# Homo sapiens S100A13, Protein S100-A13 [Q99584] (entries 1 to 236 of 947)

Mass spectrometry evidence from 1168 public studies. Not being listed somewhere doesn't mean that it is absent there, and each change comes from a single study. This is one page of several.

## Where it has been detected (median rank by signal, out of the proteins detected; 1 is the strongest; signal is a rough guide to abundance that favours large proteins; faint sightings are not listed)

- hepatic progenitor cells; #42 of 3400 (1 study)
- hepatocyte-like cells; #61 of 3300 (1 study)
- anterior lens capsule; #100 of 5500 (1 study)
- LX-2 cells; #140 of 7300 (2 studies, 93 to 180)
- MFM223 and MDA-MB-231 cells; #200 of 6900 (1 study)
- articular cartilage; #150 of 3800 (2 studies, 130 to 180)
- HMEC-1 cells; #160 of 3300 (1 study)
- induced hepatocytes; #220 of 5900 (1 study)
- lung microvascular endothelial cells; #240 of 4600 (1 study)
- SKOV3-IP1 cells; #290 of 6300 (1 study)
- granulosa cells; #240 of 4000 (4 studies, 200 to 690)
- OVCAR-3 cells; #320 of 7300 (3 studies, 130 to 980)
- HCC1937 cells; #240 of 4100 (1 study)
- lentoid bodies; #370 of 8700 (1 study)
- RD cells; #350 of 7700 (2 studies, 72 to 620)
- mammary xenograft tumor (Homo sapiens with Mus musculus); #360 of 8100 (1 study)
- synovial membrane; #340 of 7000 (1 study)
- KURAMOCHI cells; #290 of 5100 (1 study)
- synovial fibroblasts; #270 of 4100 (2 studies, 95 to 440)
- lymph node; #190 of 2000 (1 study)
- osteoblasts; #370 of 7100 (1 study)
- RCC4 cells; #360 of 6300 (1 study)
- gingival fibroblasts (Homo sapiens with Human alphaherpesvirus 1); #340 of 5200 (1 study)
- brain endothelial cells; #440 of 8500 (1 study)
- skull bone marrow; #310 of 4300 (1 study)
- endometrium; #310 of 4000 (1 study)
- BT40 cells; #340 of 4600 (1 study)
- Panc 10.05 cells; #370 of 5500 (1 study)
- articular chondrocytes; #320 of 4000 (2 studies, 190 to 440)
- blood outgrowth endothelial cells; #460 of 8300 (1 study)
- ovarian tumor; #440 of 7300 (3 studies, 250 to 1100)
- HSMM-C3 cells; #330 of 4100 (1 study)
- testicular peritubular cells; #260 of 2600 (2 studies, 200 to 330)
- A375R cells; #390 of 5600 (1 study)
- liver endothelial cells; #490 of 8400 (1 study)
- pericytes (Homo sapiens with Severe acute respiratory syndrome coronavirus 2); #430 of 6500 (1 study)
- aortic valve; #340 of 3800 (1 study)
- A375 cells; #410 of 5600 (16 studies, middle half 250 to 540)
- MD55A3 cells; #480 of 7700 (1 study)
- OVSAHO cells; #390 of 5000 (1 study)
- HFF-1 cells (Homo sapiens with Human betaherpesvirus 5); #400 of 5100 (1 study)
- lung endothelial cells; #520 of 8500 (1 study)
- aortic smooth muscle cells; #410 of 5300 (1 study)
- coronary artery smooth muscle cells; #340 of 3600 (2 studies, 270 to 420)
- 143B cells; #390 of 4500 (1 study)
- BLM cells; #510 of 7700 (1 study)
- NCI-H1975 cells; #520 of 7900 (1 study)
- MCF7 and T47D cells; #500 of 7400 (1 study)
- thyroid gland; #380 of 4000 (3 studies, 100 to 590)
- MDA-MB-415 cells; #380 of 4000 (1 study)
- EA.hy926 cells; #530 of 7900 (2 studies, 500 to 560)
- H1975 cells; #330 of 3000 (1 study)
- pancreatic cancer cells; #480 of 6300 (3 studies, 280 to 1100)
- A2780 cells; #470 of 6100 (4 studies, 420 to 670)
- kidney endothelial cells; #560 of 8500 (1 study)
- colon organoids; #410 of 4500 (2 studies, 140 to 690)
- JHOC-5 cells; #520 of 6900 (2 studies, 510 to 530)
- skin fibroblasts; #420 of 4100 (8 studies, middle half 280 to 520)
- trophectoderm-like cells; #600 of 8600 (1 study)
- RH36 cells; #420 of 4300 (1 study)
- OV81.2 cells; #550 of 7200 (1 study)
- interventricular septum; #490 of 5400 (1 study)
- OMM2.5 cells; #390 of 3400 (1 study)
- dorsolateral prefrontal cortex; #360 of 2800 (1 study)
- endothelial colony forming cells; #620 of 8300 (1 study)
- coronary artery endothelial cells; #420 of 3900 (4 studies, 230 to 600)
- dermal fibroblasts; #500 of 5300 (10 studies, middle half 340 to 760)
- MCF7 cells; #440 of 4200 (36 studies, middle half 210 to 580)
- DKFZ-BT40 cells; #510 of 5600 (1 study)
- NT2 cells; #540 of 6100 (2 studies, 440 to 630)
- myoblasts; #400 of 3400 (1 study)
- dental pulp stem cells; #450 of 4400 (1 study)
- valve interstitial cells; #600 of 7600 (1 study)
- frontal cortex; #410 of 3500 (6 studies, 260 to 2000)
- myoblasts (Homo sapiens with Zika virus); #400 of 3300 (1 study)
- low-grade serous ovarian carcinoma cell lines; #520 of 5500 (1 study)
- pericytes (Homo sapiens with Human immunodeficiency virus 1 with Severe acute respiratory syndrome coronavirus 2); #570 of 6500 (1 study)
- SK-MEL-147 cells; #640 of 8000 (1 study)
- RPE1 cells; #440 of 3800 (4 studies, 310 to 640)
- microglia; #610 of 7200 (1 study)
- cholangiocytes; #620 of 7500 (1 study)
- cardiac endothelial cells; #660 of 8400 (1 study)
- endometrial stromal cells; #260 of 1300 (1 study)
- subcutaneous adipose tissue; #410 of 3100 (4 studies, 300 to 2000)
- SCaBER cells; #540 of 5400 (1 study)
- NIH:OVCAR-3 cells; #520 of 4900 (1 study)
- IMR-90 cells; #640 of 7500 (1 study)
- SaOS-2 cells; #550 of 5400 (2 studies, 24 to 1100)
- HUVEC-CS cells; #580 of 5900 (1 study)
- aortic endothelial cells; #590 of 6100 (2 studies, 480 to 690)
- HFF-1 cells; #520 of 4700 (4 studies, 88 to 1200)
- dental pulp; #230 of 870 (1 study)
- medulla oblongata; #410 of 2900 (1 study)
- white matter; #400 of 2600 (5 studies, 200 to 2600)
- KGN cells; #500 of 4100 (3 studies, 300 to 710)
- mesenchymal stem cells; #620 of 6300 (3 studies, 500 to 660)
- right atrial appendage; #490 of 3900 (1 study)
- SK-MEL-2 cells; #640 of 6600 (1 study)
- NB1 cells; #720 of 8300 (2 studies, 190 to 1300)
- dermal lymphatic endothelial cells; #540 of 4600 (1 study)
- kidney tubular epithelial cells; #770 of 9200 (1 study)
- KM12SM cells; #660 of 6700 (1 study)
- meibomian gland carcinoma cells; #500 of 3800 (1 study)
- myotubes; #490 of 3700 (2 studies, 390 to 600)
- SK-OV-3 cells; #480 of 3400 (6 studies, 350 to 610)
- infrarenal aorta; #400 of 2300 (1 study)
- PC-3 cells; #690 of 6600 (8 studies, middle half 520 to 890)
- BJ-5ta cells; #680 of 6400 (1 study)
- nasal secretions; #320 of 1400 (1 study)
- HGEK-16 gingival keratinocytes (Homo sapiens with Aggregatibacter aphrophilus); #500 of 3300 (1 study)
- hCMEC/D3 cells; #640 of 5500 (2 studies, 520 to 760)
- Hs68 cells; #290 of 1200 (1 study)
- H441 cells; #750 of 7600 (3 studies, 620 to 760)
- hESC-derived organoids; #730 of 7200 (1 study)
- AGS cells; #630 of 5300 (3 studies, 610 to 650)
- alveolar type 2 epithelial cells; #440 of 2600 (1 study)
- left atrium; #640 of 5300 (1 study)
- cartilage chondrocytes; #490 of 3100 (1 study)
- differentiated neural progenitor cells; #680 of 5900 (1 study)
- BEAS-2B cells; #450 of 2500 (3 studies, 390 to 490)
- HPAF-II cells; #470 of 2700 (3 studies, 130 to 720)
- mesangial cells; #740 of 6800 (1 study)
- dermal interstitial fluid; #320 of 1300 (1 study)
- HGEK-16 gingival keratinocytes; #510 of 3100 (1 study)
- MRC-5 cells; #540 of 3500 (3 studies, 160 to 1100)
- ovarian clear cell carcinoma cells; #710 of 6100 (1 study)
- substantia nigra; #520 of 3200 (4 studies, 110 to 2700)
- prefrontal cortex; #660 of 5100 (2 studies, 420 to 900)
- HGEK-16 gingival keratinocytes (Homo sapiens with Aggregatibacter actinomycetemcomitans); #540 of 3300 (1 study)
- epiretinal membrane; #320 of 1200 (1 study)
- OV231 cells; #790 of 7200 (1 study)
- MCF10A cells; #550 of 3400 (11 studies, middle half 370 to 680)
- HGEK-16 gingival keratinocytes (Homo sapiens with Aggregatibacter aphrophilus with Aggregatibacter actinomycetemcomitans); #550 of 3300 (1 study)
- AC16 cells; #760 of 6500 (2 studies)
- telencephalic organoids; #740 of 5900 (1 study)
- A431 cells; #750 of 6200 (4 studies, 180 to 2900)
- A1847 cells; #640 of 4400 (1 study)
- bone marrow mesenchymal progenitor cells; #570 of 3500 (1 study)
- U-87 MG cells; #840 of 7400 (3 studies, 660 to 1400)
- SK-BR-3 cells; #730 of 5600 (3 studies, 150 to 1900)
- stem cell-derived islets; #670 of 4700 (1 study)
- T24 cells; #650 of 4400 (4 studies, 150 to 1200)
- CaOV3 cells; #700 of 5000 (1 study)
- adipose-derived stem cells; #550 of 3100 (1 study)
- SNU-387 cells; #790 of 6300 (2 studies, 420 to 1200)
- inner annulus fibrosus; #310 of 970 (1 study)
- HMC3 cells; #900 of 8100 (2 studies, 620 to 1200)
- cancer-associated fibroblasts; #820 of 6700 (2 studies, 640 to 1000)
- outer annulus fibrosus; #390 of 1500 (1 study)
- RKO cells; #760 of 5600 (8 studies, middle half 490 to 1100)
- internal thoracic artery endothelial cells; #560 of 3000 (1 study)
- brain microvascular endothelial cells; #710 of 4900 (5 studies, 350 to 1000)
- NCI-H1568 cells; #860 of 7200 (1 study)
- H1792 cells; #550 of 2900 (1 study)
- cardiac organoids; #740 of 5200 (2 studies, 410 to 1100)
- PEO1 cells; #820 of 6300 (1 study)
- HFF-1 cells (Homo sapiens with Monkeypox virus); #580 of 3000 (1 study)
- SGBS preadipocytes; #540 of 2600 (1 study)
- EBC-1 cells; #740 of 5000 (2 studies, 460 to 1000)
- PSN1 cells; #1000 of 8900 (1 study)
- visceral adipose tissue; #500 of 2300 (3 studies, 390 to 550)
- mitral valve; #460 of 1900 (2 studies, 420 to 500)
- RPTEC/TERT1 cells; #610 of 3300 (2 studies, 450 to 780)
- HPAC cells; #520 of 2400 (3 studies, 460 to 750)
- pancreatic ductal adenocarcinoma xenograft (Homo sapiens with Mus musculus); #560 of 2800 (1 study)
- SW480 cells; #880 of 6700 (8 studies, middle half 480 to 1400)
- iPSC-derived myoblasts; #810 of 5700 (1 study)
- 451Lu cells; #670 of 4000 (1 study)
- liver sinusoidal endothelial cells; #890 of 6800 (1 study)
- outer foreskin; #260 of 600 (1 study)
- CFPAC-1 cells; #500 of 2200 (2 studies, 450 to 560)
- BT-474 cells; #830 of 5800 (4 studies, 200 to 1800)
- BeWo b30 cells; #690 of 4000 (1 study)
- muscle-tendon tissue; #600 of 3000 (1 study)
- pancreatic cancer cell lines; #650 of 3500 (1 study)
- Calu-3 cells (Homo sapiens with Severe acute respiratory syndrome coronavirus 2); #940 of 7400 (4 studies, 630 to 2100)
- podocytes; #570 of 2700 (2 studies, 410 to 730)
- left ventricle myocardium; #470 of 1800 (2 studies, 230 to 700)
- ES-2 cells; #760 of 4800 (1 study)
- bone marrow mesenchymal stem cells; #700 of 4000 (3 studies, 400 to 900)
- uterine fluid; #540 of 2400 (1 study)
- JeKo-1 cells; #820 of 5500 (1 study)
- amniotic fluid cells; #580 of 2700 (1 study)
- Huh7 cells (Homo sapiens with Severe acute respiratory syndrome coronavirus 2); #870 of 5900 (2 studies, 450 to 1300)
- cortex-derived Silk-Ovarioids; #270 of 580 (1 study)
- iPSC-derived neurons; #920 of 6600 (3 studies, 900 to 1100)
- bone marrow stromal cells; #610 of 2800 (2 studies, 120 to 1100)
- intestine; #530 of 2200 (1 study)
- left ventricle; #810 of 5000 (5 studies, 320 to 960)
- DKFZ-BT66 cells; #870 of 5700 (1 study)
- pancreatic tumor; #1000 of 7600 (3 studies, 380 to 1700)
- ACH-3P cells; #600 of 2600 (1 study)
- HLE-B3 cells; #800 of 4600 (1 study)
- proximal tubular epithelial cells; #940 of 6400 (1 study)
- SW48 cells; #680 of 3400 (1 study)
- tear fluid; #610 of 2700 (6 studies, 160 to 740)
- colon cancer cells; #930 of 6100 (1 study)
- brown adipocytes; #660 of 3100 (1 study)
- H1299 cells; #1000 of 7300 (3 studies, 970 to 2500)
- inner foreskin; #290 of 580 (1 study)
- HFFF2 cells; #980 of 6700 (1 study)
- SK-N-BE(2) cells; #990 of 6800 (2 studies, 980 to 990)
- Calu-3 cells; #1000 of 7400 (2 studies, 840 to 1200)
- hepatic stellate cells; #970 of 6400 (1 study)
- SW1990 cells; #1000 of 7000 (1 study)
- foreskin fibroblasts; #660 of 3000 (3 studies, 160 to 800)
- medulla-derived Silk-Ovarioids; #290 of 580 (1 study)
- OKF6/TERT1 cells; #790 of 4100 (1 study)
- buccal epithelial cells; #260 of 440 (1 study)
- neuroepithelial stem cells; #700 of 3200 (1 study)
- hippocampus; #790 of 4100 (4 studies, 420 to 2800)
- 293T cells; #1100 of 7600 (1 study)
- HaCaT cells (Homo sapiens with Human alphaherpesvirus 1); #930 of 5800 (1 study)
- SUM159PT cells; #910 of 5600 (6 studies, 560 to 1800)
- SK-MEL-28 cells; #1000 of 7000 (2 studies, 770 to 1300)
- skull; #880 of 5100 (1 study)
- luminal progenitor cells; #960 of 5800 (1 study)
- 293T cells (Homo sapiens with Severe acute respiratory syndrome coronavirus 2); #1100 of 7600 (1 study)
- iPSC-derived astrocytes (Homo sapiens with JC polyomavirus); #1100 of 7600 (1 study)
- iPSC-derived neuronal cells; #1100 of 7600 (1 study)
- RMG-1 cells; #640 of 2500 (1 study)
- HUVEC; #1000 of 6300 (6 studies, 190 to 2600)
- bone marrow mesenchymal stromal cells; #890 of 4800 (2 studies, 640 to 1100)
- H1688 cells; #590 of 2200 (1 study)
- NP/inner annulus fibrosus; #400 of 990 (1 study)
- SF188 cells; #670 of 2800 (1 study)
- pericytes; #1000 of 6500 (1 study)
- soleus muscle; #880 of 4700 (2 studies, 690 to 1100)
- colon submucosa/wall; #700 of 3000 (1 study)
- umbilical vein endothelial cells; #820 of 4100 (6 studies, 470 to 1700)
- astrocytes; #820 of 4000 (3 studies, 760 to 1400)
- astrocytes (Homo sapiens with Severe acute respiratory syndrome coronavirus 2); #970 of 5600 (1 study)
- brain; #890 of 4700 (5 studies, 760 to 2400)
- cancer cell lines; #1100 of 6900 (2 studies, 580 to 1600)
- cerebellar cortex; #500 of 1500 (1 study)
- Flp-In T-REx 293 cells; #1200 of 8300 (1 study)